ALG8 (Dolichyl pyrophosphate Glc1Man9GlcNAc2 alpha-1,3-glucosyltransferase) in Homo sapiens [Q9BVK2]

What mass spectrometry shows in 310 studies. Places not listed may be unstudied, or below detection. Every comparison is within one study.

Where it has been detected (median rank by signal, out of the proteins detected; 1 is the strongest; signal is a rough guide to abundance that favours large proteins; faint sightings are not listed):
- NIH:OVCAR-3 cells; rank 760 of 4900 (1 study)
- prostate cancer organoids; rank 1000 of 7100 (1 study)
- OVCAR-3 cells; rank 1900 of 8700 (2 studies, 230 to 3500)
- NCI-H660 cells; rank 1900 of 9500 (1 study)
- OV231 cells; rank 1700 of 7200 (1 study)
- monocyte-derived macrophages; rank 1800 of 6300 (2 studies, 670 to 2900)
- mammary xenograft tumor (Homo sapiens with Mus musculus); rank 2100 of 8100 (1 study)
- A2780 cells; rank 1900 of 6300 (2 studies, 1800 to 1900)
- HT-29 cells; rank 2300 of 9100 (3 studies, 1800 to 3900)
- OVSAHO cells; rank 1700 of 5000 (1 study)
- NCI-H1975 cells; rank 2300 of 7900 (1 study)
- JHOC-5 cells; rank 2200 of 6900 (2 studies, 2100 to 2200)
- LNCaP cells; rank 2100 of 6300 (5 studies, 1800 to 4000)
- T-REx-293 cells; rank 2500 of 8900 (1 study)
- PC-3 cells; rank 2400 of 7200 (6 studies, 1900 to 4400)
- CD8+ CAR-T cells; rank 2300 of 6400 (1 study)
- 22Rv1 cells; rank 2300 of 5900 (2 studies, 1900 to 2700)
- SF188 cells; rank 1600 of 2800 (1 study)
- bladder cancer cell lines; rank 2100 of 4900 (1 study)
- HEK293 cells; rank 2500 of 6900 (23 studies, middle half 2100 to 3200)
- MCF10A cells; rank 2600 of 7200 (3 studies, 2200 to 3000)
- induced pluripotent stem cells; rank 2700 of 7800 (7 studies, 2100 to 3500)
- CaOV3 cells; rank 2200 of 5000 (1 study)
- embryonic stem cells; rank 2800 of 8100 (4 studies, 2500 to 4900)
- BLM cells; rank 2700 of 7700 (1 study)
- DU145 cells; rank 2400 of 6000 (1 study)
- U2OS cells; rank 2700 of 7600 (5 studies, 1900 to 4400)
- N/TERT-1 keratinocytes; rank 2600 of 6900 (1 study)
- OV81.2 cells; rank 2700 of 7200 (1 study)
- SK-MEL-2 cells; rank 2600 of 6600 (1 study)
- SK-MEL-147 cells; rank 2900 of 8000 (1 study)
- MDA-MB-468 cells; rank 2900 of 8200 (2 studies, 2600 to 3300)
- MFM223 and MDA-MB-231 cells; rank 2700 of 6900 (1 study)
- cultured cancer cells; rank 3000 of 8300 (1 study)
- lung microvascular endothelial cells; rank 2200 of 4600 (1 study)
- HD-MB03 cells; rank 2200 of 4300 (2 studies, 1300 to 3000)
- neural stem cells; rank 3100 of 8400 (2 studies, 2700 to 3400)
- BE(2)-C cells; rank 2900 of 7400 (1 study)
- HAP1 cells; rank 2800 of 7100 (6 studies, 2200 to 3400)
- MO3.13 cells; rank 1900 of 3200 (1 study)
- iPSC-derived cardiac cells; rank 2800 of 6800 (1 study)
- CD4+ CAR-T cells; rank 2500 of 5100 (1 study)
- LPS141 cells; rank 2800 of 6600 (1 study)
- SW620 cells; rank 2800 of 6500 (1 study)
- hepatocytes; rank 2400 of 4600 (4 studies, 2000 to 3000)
- OE33 cells; rank 2600 of 5500 (1 study)
- Jurkat cells; rank 3100 of 7500 (5 studies, 2000 to 4000)
- hepatic stellate cells; rank 2900 of 6400 (1 study)
- HEK293T cells; rank 3000 of 7200 (17 studies, middle half 2300 to 4000)
- blastocyst; rank 2700 of 5800 (1 study)
- AML cells; rank 2800 of 6000 (1 study)
- colorectal cancer organoids; rank 2900 of 6400 (1 study)
- K562 cells; rank 3000 of 7000 (12 studies, middle half 2200 to 3800)
- prostate cancer cells; rank 3300 of 8400 (2 studies, 2500 to 4100)
- Huh7 cells; rank 3100 of 7300 (8 studies, middle half 2500 to 4000)
- KM12 cells; rank 3000 of 6700 (1 study)
- SUM159PT cells; rank 2800 of 5500 (1 study)
- endothelial colony forming cells; rank 3400 of 8300 (1 study)
- NCI-H2030 cells; rank 3000 of 6200 (1 study)
- Caco-2 cells; rank 2700 of 5200 (3 studies, 2600 to 3800)
- germinal vesicle oocytes; rank 2900 of 6000 (1 study)
- MIA PaCa-2 cells; rank 3100 of 6800 (3 studies, 2200 to 3800)
- pluripotent stem cells; rank 2900 of 5600 (1 study)
- HT-1080 cells; rank 3500 of 8500 (2 studies, 3400 to 3700)
- A549 cells; rank 3500 of 8100 (7 studies, 2300 to 5100)
- Huh7 cells (Homo sapiens with Severe acute respiratory syndrome coronavirus 2); rank 3300 of 7600 (1 study)
- MV4-11 cells; rank 3300 of 7400 (3 studies, 2800 to 4400)
- sperm; rank 2700 of 5000 (3 studies, 2500 to 2800)
- skin; rank 2900 of 5400 (1 study)
- blood outgrowth endothelial cells; rank 3600 of 8300 (1 study)
- HEK293 Flp-In cells; rank 3600 of 8400 (1 study)
- MEG-01 cells; rank 3400 of 7300 (2 studies, 2500 to 4300)
- KURAMOCHI cells; rank 2800 of 5100 (1 study)
- HaCaT cells; rank 3800 of 9000 (2 studies, 2300 to 5200)
- WM239A cells; rank 3400 of 7200 (1 study)
- iPSC-derived microglia; rank 3200 of 6500 (1 study)
- RD cells; rank 3500 of 7700 (2 studies, 3000 to 4000)
- PANC-1 cells; rank 3600 of 8400 (3 studies, 2500 to 5100)
- glioma stem cells; rank 3700 of 8500 (2 studies, 3500 to 3900)
- CuFi-5 cells; rank 2400 of 3700 (1 study)
- pancreatic duct-like organoids; rank 2500 of 3900 (1 study)
- MEL202 R625G-DEG cells; rank 3600 of 7900 (1 study)
- H441 cells; rank 3500 of 7700 (2 studies, 3300 to 3800)
- DLD-1 cells; rank 3900 of 9300 (2 studies, 3800 to 3900)
- ovarian tumor; rank 3500 of 7700 (2 studies, 3300 to 3800)
- RH36 cells; rank 2600 of 4300 (1 study)
- 2-cell embryo; rank 3200 of 6100 (1 study)
- colorectal tumor; rank 4100 of 10000 (1 study)
- IGROV1 cells; rank 2900 of 5200 (1 study)
- MDA-MB-231-LM2 cells; rank 3100 of 5600 (1 study)
- HL-60 cells; rank 3100 of 5700 (1 study)
- liver sinusoidal endothelial cells; rank 3400 of 6800 (1 study)
- cholangiocytes; rank 3600 of 7500 (1 study)
- liver; rank 2900 of 4900 (3 studies, 2500 to 3100)
- A673 cells; rank 3300 of 6300 (1 study)
- induced neurons; rank 3900 of 8700 (2 studies, 3800 to 4100)
- HepG2 cells; rank 3700 of 7800 (9 studies, middle half 3300 to 3900)
- THP-1 macrophages; rank 3100 of 5500 (4 studies, 2600 to 4100)
- Calu-3 cells (Homo sapiens with Severe acute respiratory syndrome coronavirus 2); rank 3600 of 7400 (4 studies, 2400 to 4000)
- EBC-1 cells; rank 3600 of 7100 (1 study)
- Calu-3 cells; rank 3600 of 7400 (2 studies, 3100 to 4200)
- Merkel cell carcinoma xenograft tumor (Homo sapiens with Mus musculus); rank 4400 of 11000 (1 study)
- THP-1 cells; rank 3300 of 6100 (5 studies, 680 to 4000)
- MDA-MB-231 cells; rank 3300 of 5900 (10 studies, middle half 2900 to 3400)
- iPSC-derived neurons; rank 3600 of 6900 (3 studies, 3000 to 4600)
- NCI-H292 cells; rank 3300 of 6000 (1 study)
- Caco-2 cells (Homo sapiens with Severe acute respiratory syndrome coronavirus 2); rank 3700 of 7400 (1 study)
- D283 Med cells; rank 4200 of 9600 (1 study)
- CD4+ T cells; rank 3800 of 7700 (2 studies, 3300 to 4300)
- EA.hy926 cells; rank 3900 of 7900 (2 studies, 3400 to 4300)
- HEK293A cells; rank 2900 of 4400 (1 study)
- fibroblasts; rank 3800 of 7600 (1 study)
- SK-N-BE(2) cells (Homo sapiens with Human alphaherpesvirus 3); rank 3300 of 5600 (1 study)
- GAMG cells; rank 3800 of 7400 (1 study)
- ME-1 cells; rank 3300 of 5800 (1 study)
- HCT116 cells; rank 4000 of 8100 (6 studies, 2800 to 5300)
- SH-SY5Y cells; rank 4000 of 8000 (8 studies, middle half 3800 to 4400)
- peripheral blood leukemia cells; rank 3400 of 5600 (1 study)
- Capan-2 cells; rank 3200 of 4900 (1 study)
- 293T cells; rank 3900 of 7600 (1 study)
- SK-BR-3 cells; rank 3400 of 5600 (1 study)
- A549-ACE2 cells; rank 3300 of 5100 (1 study)
- MCF7 cells; rank 4000 of 7800 (9 studies, middle half 2200 to 4900)
- telencephalic organoids; rank 3500 of 5900 (1 study)
- 293T cells (Homo sapiens with Severe acute respiratory syndrome coronavirus 2); rank 4000 of 7600 (1 study)
- A549-ACE2 cells (Homo sapiens with Severe acute respiratory syndrome coronavirus 2); rank 3300 of 5200 (1 study)
- UM-UC-3 cells; rank 3300 of 5200 (1 study)
- SKM-1 cells; rank 3600 of 6000 (1 study)
- enteroids; rank 3700 of 6300 (1 study)
- LGG275 astrocytoma cells; rank 3400 of 5300 (1 study)
- A375 cells; rank 3900 of 7000 (6 studies, 2600 to 5500)
- HFF-1 cells (Homo sapiens with Human betaherpesvirus 5); rank 3300 of 5100 (1 study)
- RKO cells; rank 3800 of 6700 (2 studies, 3700 to 4000)
- H460 cells; rank 3800 of 6500 (1 study)
- HUVEC; rank 4500 of 8900 (2 studies, 4400 to 4500)
- SK-N-BE(2) cells; rank 3800 of 6600 (2 studies, 3200 to 4500)
- A431 cells; rank 4300 of 8000 (2 studies, 3900 to 4600)
- jejunal enterocytes; rank 3700 of 6200 (1 study)
- transplanted colon organoids; rank 3900 of 6700 (1 study)
- ML-2 cells; rank 3700 of 5800 (1 study)
- placenta barrier model; rank 4000 of 7000 (1 study)
- Huh7 cells (Homo sapiens with MERS coronavirus); rank 4000 of 6900 (1 study)
- THP-1 macrophages (Homo sapiens with Vaccinia virus); rank 4100 of 7200 (1 study)
- cardiac endothelial cells; rank 4400 of 8400 (1 study)
- kidney endothelial cells; rank 4400 of 8500 (1 study)
- SK-OV-3 cells; rank 3400 of 4900 (1 study)
- bone marrow mesenchymal stem cells; rank 4100 of 7100 (1 study)
- HMy2.C1R cells; rank 4200 of 7700 (1 study)
- A549 cells (Homo sapiens with Human adenovirus C serotype 5); rank 3600 of 5600 (1 study)
- osteoblasts; rank 4100 of 7100 (1 study)
- T47D cells; rank 3600 of 5600 (1 study)
- lung endothelial cells; rank 4500 of 8500 (1 study)
- HEL92.1.7 cells; rank 3700 of 5800 (1 study)
- brain endothelial cells; rank 4500 of 8500 (1 study)
- LP-1 cells; rank 4400 of 8100 (1 study)
- A549 cells (Homo sapiens with Influenza A virus); rank 4600 of 8800 (2 studies, 3400 to 5800)
- KG-1a cells; rank 3800 of 6000 (1 study)
- PLB-985 cells; rank 3800 of 5900 (1 study)
- lentoid bodies; rank 4600 of 8700 (1 study)
- NB4 cells; rank 3800 of 6000 (1 study)
- osteosarcoma cells; rank 4200 of 7100 (1 study)
- Panc 10.05 cells; rank 3700 of 5500 (1 study)
- dermal fibroblasts; rank 4000 of 6400 (3 studies, 2700 to 4400)
- aortic endothelial cells; rank 4600 of 8600 (1 study)
- PEO1 cells; rank 4000 of 6300 (1 study)
- SNU-C5 cells (Homo sapiens with Escherichia coli); rank 4800 of 9100 (1 study)
- liver endothelial cells; rank 4700 of 8400 (1 study)
- leukemic stem/progenitor cells; rank 4500 of 7800 (1 study)
- cervical squamous cell carcinoma cells; rank 4100 of 6300 (1 study)
- MM.1S cells; rank 4200 of 6800 (3 studies, 3500 to 5100)
- bone marrow plasma cells; rank 3900 of 5900 (1 study)
- patient-derived tumoroids; rank 4200 of 6600 (1 study)
- testis; rank 3900 of 5700 (1 study)
- SNU-C5 cells; rank 4600 of 8000 (1 study)
- PSN1 cells; rank 4900 of 8900 (1 study)
- AsPC-1 cells; rank 4300 of 6700 (1 study)
- mobilized peripheral blood CD34+ cells; rank 4800 of 8300 (1 study)
- trophectoderm-like cells; rank 4900 of 8600 (1 study)
- U937 cells; rank 4600 of 7300 (1 study)
- melanoma cells; rank 4600 of 7400 (1 study)
- lymphoma cell lines; rank 5200 of 9100 (1 study)
- U-87 MG cells; rank 4800 of 7900 (2 studies, 4600 to 5000)
- SW1463 cells; rank 5100 of 8600 (1 study)
- neural progenitor cells; rank 4700 of 7500 (2 studies, 4400 to 5100)
- lung; rank 5000 of 8300 (2 studies, 3000 to 7000)
- SW1990 cells; rank 4700 of 7000 (1 study)
- SaOS-2 cells; rank 4700 of 7000 (1 study)
- SU.86.86 cells; rank 5000 of 7900 (1 study)
- giant cell tumor of bone cells; rank 4700 of 7000 (1 study)
- gastric cancer cell lines; rank 4900 of 7500 (1 study)
- iPSC-derived dopaminergic neurons; rank 5300 of 8800 (1 study)
- LS1034 cells; rank 5100 of 7900 (1 study)
- embryoid bodies; rank 5400 of 9000 (1 study)
- articular chondrocytes; rank 4900 of 7200 (1 study)
- OPM-2 cells; rank 5300 of 8100 (1 study)
- head and neck squamous cell carcinoma tumor; rank 5800 of 9200 (1 study)
- kidney tubular epithelial cells; rank 6000 of 9200 (1 study)
- LS180 cells; rank 7400 of 11000 (1 study)

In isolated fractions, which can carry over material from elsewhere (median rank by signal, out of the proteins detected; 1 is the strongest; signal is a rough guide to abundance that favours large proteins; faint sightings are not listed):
- HEK293F cells, microsomes; rank 360 of 3500 (1 study)
- HEK293T cells, SEC61b-positive ER membrane vesicles; rank 310 of 1700 (1 study)
- BLaER1 cells, chromatin; rank 760 of 4800 (1 study)
- PNT2 cells, membranes; rank 620 of 3000 (1 study)
- lung adenocarcinoma cell lines, membranes; rank 620 of 2200 (1 study)
- HEK293 cells, mitochondria; rank 1300 of 7000 (2 studies, 740 to 1900)
- neuroblastoma xenograft, plasma membrane; rank 1000 of 4400 (1 study)
- SK-N-BE(2)-C cells, plasma membrane; rank 1200 of 4900 (1 study)
- IMR-5 cells, plasma membrane; rank 1200 of 4500 (1 study)
- glioblastoma cells, mitochondria-associated membranes; rank 1700 of 7500 (1 study)

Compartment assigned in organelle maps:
- endoplasmic reticulum; Flp-In 293 cells, liver, HEK293 cells

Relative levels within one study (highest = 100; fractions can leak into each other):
- HL-60 cells 100, ME-1 cells 83, SKM-1 cells 74, ML-2 cells 68, down to MV4-11 cells 16
- PNT2 cells membranes 100, SK-BR-3 cells membranes 68, Caco-2 cells membranes 36
- HEK293T cells 100, Jurkat cells 99, CAL-33 cells 39, SK-N-AS cells 36
- NCI-H1975 cells 100, MCF7 cells 88, K562 cells 74, BLM cells 70, down to A431 cells 37
- NIH:OVCAR-3 cells 100, OVSAHO cells 45, A2780 cells 32, CaOV3 cells 31, down to IGROV1 cells 14
- fractions of HEK293T cells: REEP5-positive ER membrane vesicles 100, microsomes 18, whole 10
- fractions of HEK293T cells: SEC61b-positive ER membrane vesicles 100, microsomes 15, whole 9
- fractions of MDA-MB-231 cells: motile vesicles 100, large extracellular vesicles 37, blebbisomes 35, small extracellular vesicles 4

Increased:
- 22Rv1 prostate cancer cells vs benign RWPE-1 cells, both in MEM, in human 22Rv1 prostate cancer cells vs human RWPE-1 benign prostate epithelial cells: 1.9-fold (n=3)
- 3D culture vs 2D adherent culture, control shGFP cells, in human A673 Ewing sarcoma cells: 1.3-fold (n=3)
- osteogenic induction for 14 days vs growth medium (day 0), mock control cells, in human ASC/TERT1 adipose-derived mesenchymal stem cells carrying an empty vector: quantified only in mock day 14 (n=3)
- embryoid body differentiation vs undifferentiated stem cells, in embryoid bodies differentiated from human HS980 embryonic stem cells vs human HS980 embryonic stem cells: 3.4-fold (n=3)
- HCMV infection (72 h) vs mock, in wild-type cells, in human HFF-1 foreskin fibroblasts: 1.8-fold (n=4)
- iPSC 201B7 vs parental dermal fibroblasts, in human induced pluripotent stem cells 201B7 vs human dermal fibroblasts HDF1388 in culture: 2.2-fold (n=3)
- day 4 of differentiation vs day 0 iPSCs, in human Ff-I01 iPSCs differentiated into hepatocyte-like cells in 2D culture: 1.9-fold (n=2)
- day 7 of differentiation vs day 0 iPSCs, in human Ff-I01 iPSCs differentiated into hepatocyte-like cells in 2D culture: 1.5-fold (n=3)
- day 9 of differentiation vs day 0 iPSCs, in human Ff-I01 iPSCs differentiated into hepatocyte-like cells in 2D culture: 1.5-fold (n=3)
- day 11 of differentiation vs day 0 iPSCs, in human Ff-I01 iPSCs differentiated into hepatocyte-like cells in 2D culture: 1.7-fold (n=3)
- day 13 of differentiation vs day 0 iPSCs, in human Ff-I01 iPSCs differentiated into hepatocyte-like cells in 2D culture: 1.4-fold (n=3)
- LNCaP prostate cancer cells vs benign RWPE-1 cells, both in MEM, in human LNCaP prostate cancer cells vs human RWPE-1 benign prostate epithelial cells: 2-fold (n=3)
- 3T3-L1A-derived extracellular vesicles (2 µg/ml, 48 h) vs untreated, in human MCF-7 breast cancer cells: 1.7-fold (n=9)
- actinomycin D (18 h) vs untreated, in human MDA-MB-231 breast cancer cells: 1.7-fold (n=5)
- PC3 prostate cancer cells vs benign RWPE-1 cells, both in MEM, in human PC3 prostate cancer cells vs human RWPE-1 benign prostate epithelial cells: 1.8-fold (n=3)
- EL133 vs Bardoxolone, in human U2OS cells: 2.1-fold (n=4)

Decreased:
- Torin vs DMSO, in cultured human cells (FamC set): 1.4-fold (n=4)
- 5 µM FRB56 vs untreated, in patient-derived GNS166 glioma stem cells cultured as adherent neural stem cell cultures: 1.5-fold (n=4)
- 40 µM berberine vs DMSO control, in human HCT116 colon cancer cells: quantified only in control (n=3, technical repeats)
- diclofenac plus interleukin-6 vs interleukin-6 alone, in human HepG2 hepatoma cells: 2.3-fold (n=3)
- 25 µM mitragynine (24 h) vs DMSO vehicle, in human HT-29 colorectal adenocarcinoma cells: 4.4-fold (n=5)
- 50 µM mitragynine (24 h) vs DMSO vehicle, in human HT-29 colorectal adenocarcinoma cells: 2.7-fold (n=5)
- serum starvation (0.01% FBS, 1 day) vs complete medium, in proliferative early-passage human IMR90 lung fibroblasts: 1.5-fold (n=3)
- Ngn2-induced neurons (18 days) vs hiPSCs, in human hiPSC-derived Ngn2-induced neurons vs human hiPSCs: 2.2-fold (n=2)
- day 4 vs day 0 of neuronal differentiation, in H9 human embryonic stem cells differentiating into induced neurons by NGN2 induction: 1.5-fold (n=2)
- day 6 vs day 0 of neuronal differentiation, in H9 human embryonic stem cells differentiating into induced neurons by NGN2 induction: 1.7-fold (n=2)
- day 8 vs day 0 of neuronal differentiation, in H9 human embryonic stem cells differentiating into induced neurons by NGN2 induction: 2-fold (n=2)
- day 10 vs day 0 of neuronal differentiation, in H9 human embryonic stem cells differentiating into induced neurons by NGN2 induction: 1.9-fold (n=2)
- day 12 vs day 0 of neuronal differentiation, in H9 human embryonic stem cells differentiating into induced neurons by NGN2 induction: 2-fold (n=2)
- day 7 of neuronal induction vs undifferentiated iPSCs, in human iPSC-derived cells carrying doxycycline-inducible NGN2, cultured feeder-free: 1.5-fold (n=3)
- iPSC-derived endothelial cells (day 21) vs undifferentiated iPSCs, in human iPSC-derived endothelial cells vs human induced pluripotent stem cells: 2.7-fold (n=3)
- day 17 of differentiation vs day 0, in human induced pluripotent stem cells differentiated into keratinocytes in culture: 2.3-fold (n=5)
- RNF19B activation vs non-targeting control, both after CTL019 CAR-T cells, in human JeKo-1 mantle cell lymphoma cells with CRISPR activation: 1.9-fold (n=3)
- 100 nM CG-428 (6 h) vs DMSO, in human KM-12 colorectal cancer cells: 2.9-fold (n=3)
- 100 nM JWJ-378 (6 h) vs DMSO, in human KM-12 colorectal cancer cells: 2-fold (n=3)
- MALAT1 knockdown vs negative control, in human LM3 hepatocellular carcinoma cells: quantified only in control (n=3)
- long-term estrogen-deprived (LTED) vs parental, both serum-starved and unstimulated, in human MCF7 breast cancer cells: 2.8-fold (n=3)
- long-term estrogen-deprived (LTED) cells in their own estrogen-free medium vs parental cells in normal medium, in human MCF7 breast cancer cells: 1.6-fold (n=3)
- PMA (96 h) vs untreated, in human MO3.13 oligodendroglial cell line: 1.5-fold (n=3)
- olaparib plus abiraterone (24 h) vs untreated, in patient-derived organoids from metastatic prostate cancer (line B110L): 1.6-fold (n=2)
- olaparib plus abiraterone vs olaparib alone (24 h), in patient-derived organoids from metastatic prostate cancer (line B110L): 1.5-fold (n=2)
- 10 µM TBBPA vs DMSO (8 days), in in vitro differentiated human SGBS adipocytes: 2.2-fold (n=4)
- 10 µM TCBPA vs DMSO (8 days), in in vitro differentiated human SGBS adipocytes: 1.8-fold (n=4)
- MPP8 knockout vs non-targeting control, in human SK-N-BE2 neuroblastoma cells expressing Cas9: quantified only in NTC control (n=3)
- MZ1-resistant vs parental, in human SUM159 breast cancer cells: 1.7-fold (n=4)
- Semliki Forest virus infection vs mock, in human THP-1 cells: 1.5-fold (n=4)
- temozolomide for 6 days vs untreated, in human U251 glioblastoma cells under continuous temozolomide treatment: 1.8-fold (n=5)
- Bardoxolone vs DMSO, in human U2OS cells: 2.4-fold (n=4)

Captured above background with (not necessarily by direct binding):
- FLAG-PLIN5 pull-down vs FLAG-β-Gal pull-down, in anti-FLAG pull-downs from human AC16 cardiomyocytes: quantified only in PLIN5 wt IP (n=3)
- wild-type envelope pull-down vs control pull-down, in anti-FLAG pull-downs from human HaCaT keratinocytes expressing FLAG-tagged dengue virus envelope protein: 5.9-fold (n=3)
- E273T envelope pull-down vs control pull-down, in anti-FLAG pull-downs from human HaCaT keratinocytes expressing FLAG-tagged dengue virus envelope protein: 9.7-fold (n=3)
- FAM134B BiCAP pull-down vs control vector pull-down, both with Torin 1, in anti-GFP BiCAP pull-downs from human HEK293T cells co-expressing V1 and V2 constructs: 4.4-fold (n=3)
- EMC1-myc (Bpa variants) pull-down vs empty vector control, in anti-myc pull-downs from human HEK293T cells: quantified only in EMC1-myc Bpa (n=4)
- wild-type envelope pull-down vs control pull-down, in anti-FLAG pull-downs from human Huh7 cells expressing FLAG-tagged dengue virus envelope protein: 11-fold (n=3)
- E273T envelope pull-down vs control pull-down, in anti-FLAG pull-downs from human Huh7 cells expressing FLAG-tagged dengue virus envelope protein: 9.1-fold (n=3)
- Cav-1 pull-down vs IgG isotype control pull-down, in anti-Cav-1 pull-downs from human XG-21 myeloma cells vs anti-IgG isotype control pull-downs from human XG-21 myeloma cells: quantified only in Cav-1 IP (n=5)

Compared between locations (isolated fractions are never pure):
- membrane/organelle fraction vs cytosol, resting cells, in Homo sapiens CD4+ T cells: 2.7-fold higher (n=3)
- microsomes vs cell lysate, in human HEK293T cells expressing cleavable epitope-tagged SEC61b: 1.6-fold higher (n=3)
- hepatic stellate cells vs hepatocytes, in Homo sapiens: 2.6-fold lower (n=3)
- HUVECs vs iPSCs, in Homo sapiens: 3.3-fold lower (n=3)
- neurites vs somata, wild-type ZNF804A, in Homo sapiens iPSC-derived cortical neurons: 2.3-fold lower (n=5)
- KURAMOCHI vs OVSAHO cells, in Homo sapiens: 2-fold lower (n=6)
- KURAMOCHI vs NIHOVCAR3 cells, in Homo sapiens: 5-fold lower (n=6)
- KURAMOCHI vs CAOV3 cells, in Homo sapiens: 1.5-fold lower (n=6)
- liver sinusoidal endothelial cells vs hepatocytes, in Homo sapiens: 4-fold lower (n=3)
- MoVes vs small EVs, in extracellular vesicles from human MDA-MB-231 breast cancer cells: 27-fold higher (n=3)
- nucleus vs cytosol, in human neural stem cells: 2-fold higher (n=4)
- ductal organoids vs exocrine tissue, in Homo sapiens: 3.1-fold lower (n=2)